== Os01g0829800 (Malate dehydrogenase) in Oryza sativa ==

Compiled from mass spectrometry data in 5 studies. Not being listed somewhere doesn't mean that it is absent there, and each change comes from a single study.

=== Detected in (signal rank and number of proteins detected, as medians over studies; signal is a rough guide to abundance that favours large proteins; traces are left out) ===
seed — #1200 of 6000 (1 study)
leaf — #1400 of 7500 (3 studies, 850 to 4100)
seedling — #1100 of 4200 (1 study)
shoot — #1300 of 4300 (1 study)
shoot (Oryza sativa with Rhizoctonia solani) — #1300 of 4300 (1 study)

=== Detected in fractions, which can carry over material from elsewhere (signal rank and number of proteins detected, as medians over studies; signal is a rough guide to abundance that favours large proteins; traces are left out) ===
shoot, extracellular vesicles (Oryza sativa with Rhizoctonia solani) — #550 of 3300 (1 study)